**queC, 7-cyano-7-deazaguanine synthase, Akkermansia muciniphila**

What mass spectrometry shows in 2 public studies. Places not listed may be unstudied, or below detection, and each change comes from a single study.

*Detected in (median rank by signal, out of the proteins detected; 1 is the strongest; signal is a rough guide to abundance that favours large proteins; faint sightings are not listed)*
- cultured cells — #860 of 1500 (1 study)

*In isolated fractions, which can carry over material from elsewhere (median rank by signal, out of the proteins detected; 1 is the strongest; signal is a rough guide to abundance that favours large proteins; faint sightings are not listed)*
- cultured cells, extracellular vesicles — #190 of 1200 (1 study)

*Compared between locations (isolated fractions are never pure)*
- secreted fractions of Akkermansia muciniphila culture medium; extracellular vesicles vs EV-free supernatant: 4× higher (n=3)